Title: TXNDC15-GFP affinity purification from human cultured epithelial cells

TXNDC15 is a thioredoxin-domain protein of the endoplasmic reticulum membrane whose function was previously unknown. It tunes the activity of MARCHF6, an ER-resident E3 ubiquitin ligase that marks membrane proteins for degradation, and mutations in TXNDC15 cause the ciliopathy Meckel-Gruber syndrome. GFP-tagged TXNDC15 was immunoprecipitated from human epithelial cells and compared with a control pull-down to find the proteins that co-purify with it.

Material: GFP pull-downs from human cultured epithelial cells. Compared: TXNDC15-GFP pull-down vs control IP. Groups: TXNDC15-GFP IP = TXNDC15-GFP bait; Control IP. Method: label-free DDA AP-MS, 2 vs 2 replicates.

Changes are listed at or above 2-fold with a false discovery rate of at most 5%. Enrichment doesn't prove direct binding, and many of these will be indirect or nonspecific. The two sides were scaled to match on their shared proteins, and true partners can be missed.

Of 837 proteins tested, 275 were enriched.

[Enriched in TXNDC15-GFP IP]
• Thioredoxin domain-containing protein 15 (TXNDC15) [Q96J42]  6700-fold
• Translocation protein SEC62 (SEC62) [Q99442]  6100-fold
• Very-long-chain (3R)-3-hydroxyacyl-CoA dehydratase 3 (HACD3) [Q9P035]  1700-fold
• Translocon-associated protein subunit gamma (SSR3) [Q9UNL2]  1100-fold
• Guanine nucleotide-exchange factor SEC12 (PREB) [Q9HCU5]  790-fold
• Dephospho-CoA kinase domain-containing protein (DCAKD) [Q8WVC6]  550-fold
• All-trans-retinol 13,14-reductase (RETSAT) [Q6NUM9]  500-fold
• CAAX prenyl protease 1 homolog (ZMPSTE24) [O75844]  490-fold
• E3 ubiquitin-protein ligase MARCHF6 (MARCHF6) [O60337]  440-fold
• Delta(14)-sterol reductase LBR (LBR) [Q14739]  380-fold
• Squalene synthase (FDFT1) [P37268]  370-fold
• ER membrane protein complex subunit 1 (EMC1) [Q8N766]  360-fold
• Dolichyl-diphosphooligosaccharide--protein glycosyltransferase subunit 2 (RPN2) [P04844]  360-fold
• 3-beta-hydroxysteroid-Delta(8),Delta(7)-isomerase (EBP) [Q15125]  350-fold
• Heme oxygenase 1 (HMOX1) [P09601]  320-fold
• Long-chain fatty acid transport protein 4 (SLC27A4) [Q6P1M0]  320-fold
• Dolichyl-diphosphooligosaccharide--protein glycosyltransferase subunit 1 (RPN1) [P04843]  320-fold
• Lipase maturation factor 2 (LMF2) [Q9BU23]  320-fold
• Calnexin (CANX) [P27824]  290-fold
• Transmembrane protein 250 (TMEM250) [H0YL14]  280-fold
• Signal recognition particle receptor subunit beta (SRPRB) [Q9Y5M8]  270-fold
• Transmembrane protein 43 (TMEM43) [Q9BTV4]  260-fold
• Erlin-2 (ERLIN2) [O94905]  230-fold
• Lanosterol 14-alpha demethylase (CYP51A1) [Q16850]  220-fold
• E3 UFM1-protein ligase 1 (UFL1) [O94874]  200-fold
• Membrane-associated progesterone receptor component 1 (PGRMC1) [O00264]  200-fold
• ER membrane protein complex subunit 3 (EMC3) [Q9P0I2]  190-fold
• Endoplasmic reticulum membrane protein complex subunit 7 (EMC7) [Q9NPA0]  180-fold
• Leucine-rich repeat-containing protein 59 (LRRC59) [Q96AG4]  180-fold
• Trimeric intracellular cation channel type B (TMEM38B) [Q9NVV0]  170-fold
• ER membrane protein complex subunit 2 (EMC2) [Q15006]  160-fold
• CDGSH iron-sulfur domain-containing protein 2 (CISD2) [Q8N5K1]  150-fold
• Squalene monooxygenase (SQLE) [Q14534]  150-fold
• Signal peptidase complex catalytic subunit SEC11A (SEC11A) [P67812]  150-fold
• FAS-associated factor 2 (FAF2) [Q96CS3]  130-fold
• Vitamin K epoxide reductase complex subunit 1 (VKORC1) [Q9BQB6]  130-fold
• Dolichyl-diphosphooligosaccharide--protein glycosyltransferase 48 kDa subunit (DDOST) [P39656]  130-fold
• Dehydrodolichyl diphosphate synthase complex subunit NUS1 (NUS1) [Q96E22]  120-fold
• ER membrane protein complex subunit 5 (MMGT1) [Q8N4V1]  120-fold
• Vesicle-trafficking protein SEC22b (SEC22B) [O75396]  120-fold
• Heme oxygenase 2 (HMOX2) [P30519]  120-fold
• Cytoskeleton-associated protein 4 (CKAP4) [Q07065]  110-fold
• Stearoyl-CoA desaturase (SCD) [O00767]  93-fold
• Vesicle-associated membrane protein-associated protein B/C (VAPB) [O95292]  92-fold
• Dolichyl-diphosphooligosaccharide--protein glycosyltransferase subunit STT3B (STT3B) [Q8TCJ2]  89-fold
• Lamina-associated polypeptide 2, isoforms beta/gamma (TMPO) [P42167]  86-fold
• Phosphatidylinositol-3-phosphatase SAC1 (SACM1L) [Q9NTJ5]  85-fold
• BRI3-binding protein (BRI3BP) [Q8WY22]  79-fold
• Mitochondrial import receptor subunit TOM70 (TOMM70) [O94826]  77-fold
• Translocon-associated protein subunit alpha (SSR1) [P43307]  73-fold
• Sterol-4-alpha-carboxylate 3-dehydrogenase, decarboxylating (NSDHL) [Q15738]  69-fold
• Calcium load-activated calcium channel (TMCO1) [Q9UM00]  69-fold
• Protein ERGIC-53 (LMAN1) [P49257]  67-fold
• Sarcoplasmic/endoplasmic reticulum calcium ATPase 2 (ATP2A2) [P16615]  67-fold
• DDRGK domain-containing protein 1 (DDRGK1) [Q96HY6]  66-fold
• Vesicle-associated membrane protein-associated protein A (VAPA) [Q9P0L0]  66-fold
• Endoplasmic reticulum lectin 1 (ERLEC1) [Q96DZ1]  66-fold
• Translocon-associated protein subunit delta (SSR4) [P51571]  61-fold
• Oxysterol-binding protein-related protein 8 (OSBPL8) [Q9BZF1]  61-fold
• Sphingolipid delta(4)-desaturase DES1 (DEGS1) [O15121]  58-fold
• NADH-cytochrome b5 reductase 3 (CYB5R3) [P00387]  56-fold
• Transmembrane emp24 domain-containing protein 10 (TMED10) [P49755]  53-fold
• Vesicular integral-membrane protein VIP36 (LMAN2) [Q12907]  51-fold
• Surfeit locus protein 4 (SURF4) [O15260]  51-fold
• 2-hydroxyacyl-CoA lyase 2 (ILVBL) [A1L0T0]  50-fold
• 7-dehydrocholesterol reductase (DHCR7) [Q9UBM7]  49-fold
• Proteasome adapter and scaffold protein ECM29 (ECPAS) [Q5VYK3]  45-fold
• PRA1 family protein 3 (ARL6IP5) [O75915]  45-fold
• ER membrane protein complex subunit 6 (EMC6) [Q9BV81]  43-fold
• BOS complex subunit NCLN (NCLN) [Q969V3]  43-fold
• Threonylcarbamoyladenosine tRNA methylthiotransferase (CDKAL1) [Q5VV42]  42-fold
• Calpain-1 catalytic subunit (CAPN1) [P07384]  42-fold
• Wolframin (WFS1) [O76024]  37-fold
• Glutaminyl-peptide cyclotransferase-like protein (QPCTL) [Q9NXS2]  36-fold
• Very-long-chain enoyl-CoA reductase (TECR) [Q9NZ01]  35-fold
• 26S proteasome regulatory subunit 10B (PSMC6) [P62333]  35-fold
• Ubiquitin-conjugating enzyme E2 J1 (UBE2J1) [Q9Y385]  34-fold
• Aspartyl/asparaginyl beta-hydroxylase (ASPH) [Q12797]  34-fold
• Monoacylglycerol lipase ABHD2 (ABHD2) [P08910]  34-fold
• Endoplasmic reticulum transmembrane helix translocase (ATP13A1) [Q9HD20]  34-fold
• Transmembrane protein 33 (TMEM33) [P57088]  33-fold
• 26S proteasome regulatory subunit 6A (PSMC3) [P17980]  33-fold
• Kinectin (KTN1) [Q86UP2]  32-fold
• Serine palmitoyltransferase 1 (SPTLC1) [O15269]  32-fold
• Epoxide hydrolase 1 (EPHX1) [P07099]  31-fold
• Malectin (MLEC) [Q14165]  31-fold
• Proteasome subunit alpha type-7 (PSMA7) [O14818]  29-fold
• Dehydrogenase/reductase SDR family member 7 (DHRS7) [Q9Y394]  28-fold
• 26S proteasome non-ATPase regulatory subunit 14 (PSMD14) [O00487]  28-fold
• 3-keto-steroid reductase/17-beta-hydroxysteroid dehydrogenase 7 (HSD17B7) [P56937]  28-fold
• Sec1 family domain-containing protein 1 (SCFD1) [Q8WVM8]  28-fold
• Coiled-coil domain-containing protein 167 (CCDC167) [Q9P0B6]  28-fold
• 26S proteasome non-ATPase regulatory subunit 13 (PSMD13) [Q9UNM6]  28-fold
• BOS complex subunit NOMO2 (NOMO2) [Q5JPE7]  28-fold
• MOB-like protein phocein (MOB4) [Q9Y3A3]  27-fold
• Cation-independent mannose-6-phosphate receptor (IGF2R) [P11717]  26-fold
• Non-structural maintenance of chromosomes element 3 homolog (NSMCE3) [Q96MG7]  26-fold
• Proteasome subunit alpha type-3 (PSMA3) [P25788]  26-fold
• 26S proteasome non-ATPase regulatory subunit 7 (PSMD7) [P51665]  26-fold
• Ras-related protein Rab-7a (RAB7A) [P51149]  25-fold
• Signal peptidase complex subunit 2 (SPCS2) [Q15005]  25-fold
• Proteasome subunit beta type-7 (PSMB7) [Q99436]  24-fold
• Ubiquilin-1 (UBQLN1) [Q9UMX0]  24-fold
• GPI-anchor transamidase component PIGS (PIGS) [Q96S52]  22-fold
• Ergosterol biosynthetic protein 28 homolog (ERG28) [Q9UKR5]  22-fold
• 26S proteasome regulatory subunit 4 (PSMC1) [P62191]  21-fold
• Protein FAM8A1 (FAM8A1) [Q9UBU6]  21-fold
• DnaJ homolog subfamily C member 1 (DNAJC1) [Q96KC8]  21-fold
• Ras-related protein Rab-9A (RAB9A) [P51151]  21-fold
• 26S proteasome non-ATPase regulatory subunit 4 (PSMD4) [P55036]  20-fold
• Cytochrome P450 20A1 (CYP20A1) [Q6UW02]  20-fold
• Endoplasmic reticulum metallopeptidase 1 (ERMP1) [Q7Z2K6]  20-fold
• ER membrane protein complex subunit 9 (EMC9) [Q9Y3B6]  20-fold
• Torsin-1A-interacting protein 1 (TOR1AIP1) [Q5JTV8]  19-fold
• 26S proteasome non-ATPase regulatory subunit 11 (PSMD11) [O00231]  19-fold
• Nuclear pore membrane glycoprotein 210 (NUP210) [Q8TEM1]  19-fold
• Endoplasmic reticulum resident protein 44 (ERP44) [Q9BS26]  19-fold
• Protein transport protein Sec61 subunit alpha isoform 1 (SEC61A1) [P61619]  19-fold
• Macoilin (MACO1) [Q8N5G2]  18-fold
• Rab-like protein 3 (RABL3) [Q5HYI8]  17-fold
• Ras-related protein Rab-14 (RAB14) [P61106]  17-fold
• 26S proteasome non-ATPase regulatory subunit 2 (PSMD2) [Q13200]  17-fold
• Synaptosomal-associated protein 47 (SNAP47) [Q5SQN1]  17-fold
• Protein LYRIC (MTDH) [Q86UE4]  16-fold
• Ubiquitin-conjugating enzyme E2 G2 (UBE2G2) [P60604]  15-fold
• Proteasome subunit alpha type-2 (PSMA2) [P25787]  15-fold
• Calpain small subunit 1 (CAPNS1) [P04632]  15-fold
• Proteasome subunit beta type-1 (PSMB1) [P20618]  14-fold
• Dolichyl-diphosphooligosaccharide--protein glycosyltransferase subunit STT3A (STT3A) [P46977]  14-fold
• Signal recognition particle receptor subunit alpha (SRPRA) [P08240]  14-fold
• Basigin (BSG) [P35613]  13-fold
• Long-chain-fatty-acid--CoA ligase 1 (ACSL1) [P33121]  13-fold
• PRA1 family protein 2 (PRAF2) [O60831]  13-fold
• 26S proteasome regulatory subunit 7 (PSMC2) [P35998]  13-fold
• Proteasome subunit alpha type-1 (PSMA1) [P25786]  13-fold
• Synaptosomal-associated protein 29 (SNAP29) [O95721]  13-fold
• Ras-related protein Rab-1A (RAB1A) [P62820]  13-fold
• Transmembrane protein 87A (TMEM87A) [Q8NBN3]  13-fold
• Charged multivesicular body protein 5 (CHMP5) [Q9NZZ3]  12-fold
• Sodium/potassium-transporting ATPase subunit alpha-1 (ATP1A1) [P05023]  12-fold
• Ubiquitin carboxyl-terminal hydrolase isozyme L5 (UCHL5) [Q9Y5K5]  11-fold
• Non-selective voltage-gated ion channel VDAC2 (VDAC2) [P45880]  11-fold
• Diacylglycerol kinase epsilon (DGKE) [P52429]  11-fold
• Ras-related protein Rab-10 (RAB10) [P61026]  11-fold
• Ras-related protein Rap-1b (RAP1B) [P61224]  11-fold
• GPI ethanolamine phosphate transferase 3, catalytic subunit (PIGO) [Q8TEQ8]  11-fold
• Proteasome subunit beta type-2 (PSMB2) [P49721]  10-fold
• LEM domain-containing protein 2 (LEMD2) [Q8NC56]  10-fold
• Ras-related protein Rab-5C (RAB5C) [P51148]  10-fold
• Proteasome subunit alpha type-4 (PSMA4) [P25789]  9.9-fold
• Thioredoxin-related transmembrane protein 4 (TMX4) [Q9H1E5]  9.8-fold
• Protein YIF1B (YIF1B) [Q5BJH7]  9.3-fold
• CDGSH iron-sulfur domain-containing protein 1 (CISD1) [Q9NZ45]  9.3-fold
• Ethanolaminephosphotransferase 1 (SELENOI) [Q9C0D9]  9.2-fold
• Syntaxin-5 (STX5) [Q13190]  8.7-fold
• Endoplasmic reticulum-Golgi intermediate compartment protein 1 (ERGIC1) [Q969X5]  8.4-fold
• Dolichyldiphosphatase 1 (DOLPP1) [Q86YN1]  8.1-fold
• Peptidyl-prolyl cis-trans isomerase B (PPIB) [P23284]  8.1-fold
• Emerin (EMD) [P50402]  8-fold
• Proteasome subunit alpha type-6 (PSMA6) [P60900]  7.9-fold
• ADP-ribosylation factor-like protein 8B (ARL8B) [Q9NVJ2]  7.4-fold
• Ras-related protein Rab-11A (RAB11A) [P62491]  7.4-fold
• Calreticulin (CALR) [P27797]  6.9-fold
• Sarcolemmal membrane-associated protein (SLMAP) [Q14BN4]  6.9-fold
• Glycine receptor subunit beta (GLRB) [P48167]  6.8-fold
• Glucosidase 2 subunit beta (PRKCSH) [P14314]  6.6-fold
• GH3 domain-containing protein (GHDC) [Q8N2G8]  6.3-fold
• Peptidyl-prolyl cis-trans isomerase FKBP10 (FKBP10) [Q96AY3]  6.2-fold
• Golgi to ER traffic protein 4 homolog (GET4) [Q7L5D6]  6.2-fold
• NAD(+) hydrolase SARM1 (SARM1) [Q6SZW1]  6-fold
• Mitochondrial carrier homolog 1 (MTCH1) [Q9NZJ7]  5.9-fold
• Transitional endoplasmic reticulum ATPase (VCP) [P55072]  5.7-fold
• Signal peptide peptidase-like 2B (SPPL2B) [Q8TCT7]  5.7-fold
• Ras-related protein Rab-2A (RAB2A) [P61019]  5.6-fold
• Bax inhibitor 1 (TMBIM6) [P55061]  5.6-fold
• ADP-ribosylation factor 3 (ARF3) [P61204]  5.4-fold
• Ubiquitin recognition factor in ER-associated degradation protein 1 (UFD1) [Q92890]  5.4-fold
• ADP-ribosylation factor 4 (ARF4) [P18085]  5.4-fold
• Mannosyl-oligosaccharide glucosidase (MOGS) [Q13724]  5.3-fold
• Nicastrin (NCSTN) [Q92542]  5.3-fold
• NADH dehydrogenase [ubiquinone] 1 alpha subcomplex assembly factor 2 (NDUFAF2) [Q8N183]  5.1-fold
• Small ribosomal subunit protein uS12m (MRPS12) [O15235]  4.7-fold
• NADH dehydrogenase [ubiquinone] iron-sulfur protein 7, mitochondrial (NDUFS7) [O75251]  4.7-fold
• Endoplasmic reticulum chaperone BiP (HSPA5) [P11021]  4.5-fold
• Protein disulfide-isomerase A3 (PDIA3) [P30101]  4.4-fold
• Protein-S-isoprenylcysteine O-methyltransferase (ICMT) [O60725]  4.3-fold
• Delta(24)-sterol reductase (DHCR24) [Q15392]  4.1-fold
• Stromal cell-derived factor 2-like protein 1 (SDF2L1) [Q9HCN8]  3.8-fold
• Multifunctional procollagen lysine hydroxylase and glycosyltransferase LH3 (PLOD3) [O60568]  3.8-fold
• Ras-related protein Rab-1B (RAB1B) [Q9H0U4]  3.8-fold
• Small ubiquitin-related modifier 1 (SUMO1) [P63165]  3.7-fold
• NADH dehydrogenase [ubiquinone] 1 alpha subcomplex subunit 5 (NDUFA5) [Q16718]  3.5-fold
• ADP/ATP translocase 2 (SLC25A5) [P05141]  3.4-fold
• UBX domain-containing protein 7 (UBXN7) [O94888]  3.3-fold
• DnaJ homolog subfamily B member 11 (DNAJB11) [Q9UBS4]  3.3-fold
• VIP36-like protein (LMAN2L) [Q9H0V9]  3.3-fold
• Proteasome subunit alpha type-5 (PSMA5) [P28066]  3.2-fold
• B-cell receptor-associated protein 31 (BCAP31) [P51572]  3.2-fold
• Nuclear protein localization protein 4 homolog (NPLOC4) [Q8TAT6]  3.1-fold
• Non-selective voltage-gated ion channel VDAC1 (VDAC1) [P21796]  3-fold
• Neutral alpha-glucosidase AB (GANAB) [Q14697]  3-fold
• m-AAA protease-interacting protein 1, mitochondrial (MAIP1) [Q8WWC4]  3-fold
• Heat shock 70 kDa protein 4L (HSPA4L) [O95757]  2.8-fold
• ATP-dependent RNA helicase A (DHX9) [Q08211]  2.8-fold
• Importin subunit beta-1 (KPNB1) [Q14974]  2.7-fold
• 26S proteasome regulatory subunit 8 (PSMC5) [P62195]  2.7-fold
• Barrier-to-autointegration factor (BANF1) [O75531]  2.7-fold
• Beta-1,4-glucuronyltransferase 1 (B4GAT1) [O43505]  2.5-fold
• Ubiquilin-4 (UBQLN4) [Q9NRR5]  2.4-fold
• UBX domain-containing protein 4 (UBXN4) [Q92575]  2.4-fold
• Nuclear migration protein nudC (NUDC) [Q9Y266]  2.3-fold
• Polypeptide N-acetylgalactosaminyltransferase 1 (GALNT1) [Q10472]  2.2-fold
• Complement component 1 Q subcomponent-binding protein, mitochondrial (C1QBP) [Q07021]  2.2-fold
• Programmed cell death 6-interacting protein (PDCD6IP) [Q8WUM4]  2.2-fold

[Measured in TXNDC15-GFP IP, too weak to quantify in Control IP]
• Erlin-1 (ERLIN1) [O75477]  2/2 replicates
• ER membrane protein complex subunit 8 (EMC8) [O43402]  2/2 replicates
• Protein transport protein Sec61 subunit beta (SEC61B) [P60468]  2/2 replicates
• Cytochrome b5 type B (CYB5B) [O43169]  2/2 replicates
• Sterol O-acyltransferase 1 (SOAT1) [P35610]  2/2 replicates
• Transducin beta-like protein 2 (TBL2) [Q9Y4P3]  2/2 replicates
• Syntaxin-18 (STX18) [Q9P2W9]  2/2 replicates
• Very-long-chain (3R)-3-hydroxyacyl-CoA dehydratase 2 (HACD2) [Q6Y1H2]  2/2 replicates
• Transmembrane and ubiquitin-like domain-containing protein 1 (TMUB1) [Q9BVT8]  2/2 replicates
• Transmembrane emp24 domain-containing protein 9 (TMED9) [Q9BVK6]  2/2 replicates
• ER membrane protein complex subunit 10 (EMC10) [Q5UCC4]  2/2 replicates
• Signal peptidase complex subunit 3 (SPCS3) [P61009]  2/2 replicates
• Ankyrin repeat domain-containing protein 46 (ANKRD46) [Q86W74]  2/2 replicates
• Transmembrane protein 214 (TMEM214) [Q6NUQ4]  2/2 replicates
• Ubiquitin-associated domain-containing protein 2 (UBAC2) [Q8NBM4]  2/2 replicates
• Tyrosine-protein phosphatase non-receptor type 1 (PTPN1) [P18031]  2/2 replicates
• Peptidyl-prolyl cis-trans isomerase FKBP8 (FKBP8) [Q14318]  2/2 replicates
• Oligosaccharyltransferase complex subunit OSTC (OSTC) [Q9NRP0]  2/2 replicates
• Inhibitor of nuclear factor kappa-B kinase-interacting protein (IKBIP) [Q70UQ0]  2/2 replicates
• Fatty acid CoA ligase Acsl3 (ACSL3) [O95573]  2/2 replicates
• Adipocyte plasma membrane-associated protein (APMAP) [Q9HDC9]  2/2 replicates
• 3-hydroxy-3-methylglutaryl-coenzyme A reductase (HMGCR) [P04035]  2/2 replicates
• Retinol dehydrogenase 11 (RDH11) [Q8TC12]  2/2 replicates
• E3 ubiquitin-protein ligase synoviolin (SYVN1) [Q86TM6]  2/2 replicates
• Membrane-associated progesterone receptor component 2 (PGRMC2) [O15173]  2/2 replicates
• 26S proteasome non-ATPase regulatory subunit 1 (PSMD1) [Q99460]  2/2 replicates
• Cytochrome b5 (CYB5A) [P00167]  2/2 replicates
• Catechol O-methyltransferase (COMT) [P21964]  2/2 replicates
• Proteasome subunit beta type-6 (PSMB6) [P28072]  2/2 replicates
• Matrix-remodeling-associated protein 7 (MXRA7) [P84157]  2/2 replicates
• Protein disulfide-isomerase TMX3 (TMX3) [Q96JJ7]  2/2 replicates
• S-adenosyl-L-methionine-dependent tRNA 4-demethylwyosine synthase TYW1 (TYW1) [Q9NV66]  2/2 replicates
• Centromere/kinetochore protein zw10 homolog (ZW10) [O43264]  2/2 replicates
• Lipid scramblase CLPTM1L (CLPTM1L) [Q96KA5]  2/2 replicates
• Protein transport protein Sec61 subunit gamma (SEC61G) [P60059]  2/2 replicates
• ADP-dependent glucokinase (ADPGK) [Q9BRR6]  2/2 replicates
• Protein mono-ADP-ribosyltransferase PARP16 (PARP16) [Q8N5Y8]  2/2 replicates
• V-type proton ATPase subunit S1 (ATP6AP1) [Q15904]  2/2 replicates
• Endoplasmic reticulum junction formation protein lunapark (LNPK) [Q9C0E8]  2/2 replicates
• Serum paraoxonase/arylesterase 2 (PON2) [Q15165]  2/2 replicates
• ADP-ribosylation factor-like protein 15 (ARL15) [Q9NXU5]  2/2 replicates
• Peroxiredoxin-like 2A (PRXL2A) [Q9BRX8]  2/2 replicates
• Sigma non-opioid intracellular receptor 1 (SIGMAR1) [Q99720]  2/2 replicates
• Serine/threonine-protein kinase VRK2 (VRK2) [Q86Y07]  2/2 replicates
• Probable N-acetyltransferase 14 (NAT14) [Q8WUY8]  2/2 replicates
• GEL complex subunit OPTI (RAB5IF) [Q9BUV8]  2/2 replicates
• Membrane-bound acylglycerophosphatidylinositol O-acyltransferase MBOAT7 (MBOAT7) [Q96N66]  2/2 replicates
• ORM1-like protein 1 (ORMDL1) [Q9P0S3]  2/2 replicates
• Very-long-chain 3-oxoacyl-CoA reductase (HSD17B12) [Q53GQ0]  2/2 replicates
• Transmembrane protein 41A (TMEM41A) [Q96HV5]  2/2 replicates
• 26S proteasome non-ATPase regulatory subunit 8 (PSMD8) [P48556]  2/2 replicates
• Cytochrome b-245 light chain (CYBA) [P13498]  2/2 replicates
• Dehydrogenase/reductase SDR family member 13 (DHRS13) [Q6UX07]  2/2 replicates
• UPF0669 protein C6orf120 (C6orf120) [Q7Z4R8]  2/2 replicates
• Ceramide synthase 2 (CERS2) [Q96G23]  2/2 replicates
• Lysophospholipase D GDPD1 (GDPD1) [Q8N9F7]  2/2 replicates
• Proteasome subunit beta type-4 (PSMB4) [P28070]  2/2 replicates
• Selenoprotein K (SELENOK) [Q9Y6D0]  2/2 replicates
• Dol-P-Man:Man(5)GlcNAc(2)-PP-Dol alpha-1,3-mannosyltransferase (ALG3) [Q92685]  2/2 replicates
• Vesicle transport protein USE1 (USE1) [Q9NZ43]  2/2 replicates
• Ribosome-binding protein 1 (RRBP1) [Q9P2E9]  2/2 replicates

The bait and MARCHF6 are both strongly enriched, together with many ER membrane proteins: translocon and targeting components (SEC62, SSR3, SEC61B, SRPRB), ER membrane complex subunits, oligosaccharyltransferase subunits (RPN1, RPN2) and sterol-synthesis enzymes (FDFT1, CYP51A1, EBP, LBR). Detergent-solubilised membrane baits often co-purify abundant neighbours from the same membrane, so some of these may share the compartment rather than bind TXNDC15 directly.